== rap2c – RAP2C, member of RAS oncogene family in Danio rerio ==

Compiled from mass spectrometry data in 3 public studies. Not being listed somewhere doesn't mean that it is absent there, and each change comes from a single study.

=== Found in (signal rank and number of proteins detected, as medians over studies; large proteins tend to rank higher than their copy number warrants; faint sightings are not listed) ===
- PAC2 cells [#2600 of 6400 (1 study)]
- larval trunk [#2700 of 5700 (1 study)]
- ventricle [#2700 of 5000 (1 study)]
- atrium [#2800 of 5300 (1 study)]

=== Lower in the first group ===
- day 18 (early stationary phase) vs day 7 (mid-exponential phase) [zebrafish PAC2 embryonic cell line cultured cells]: 2.3× (n=3)